Drosophila melanogaster Dmel\CG1172 – RE42193p

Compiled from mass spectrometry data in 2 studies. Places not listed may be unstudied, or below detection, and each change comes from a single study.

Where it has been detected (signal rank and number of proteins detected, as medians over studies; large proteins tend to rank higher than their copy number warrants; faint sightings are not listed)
larva	#3200 of 5000 (1 study)
prepupa	#4200 of 6900 (1 study)

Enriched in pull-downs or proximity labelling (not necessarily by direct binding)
anti-GFP pull-downs from Drosophila S2 cells vs anti-GFP pull-downs from Drosophila S2 cells expressing GFP; detour:GFP pull-down vs GFP alone: 11× (n=3)